== Homo sapiens DDX53 (Probable ATP-dependent RNA helicase DDX53) ==

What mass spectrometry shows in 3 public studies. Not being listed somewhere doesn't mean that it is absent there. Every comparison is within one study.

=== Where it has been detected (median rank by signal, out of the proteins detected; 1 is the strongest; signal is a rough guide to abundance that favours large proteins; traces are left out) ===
hCMEC/D3 cells	rank 300 of 3200 (1 study)
testis	rank 2500 of 5700 (1 study)
trophectoderm-like cells	rank 4200 of 8600 (1 study)

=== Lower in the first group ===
2% DMSO vs N2B27 medium without DMSO [human naive pluripotent stem cells differentiated in 2D culture toward trophectoderm]: 2.1-fold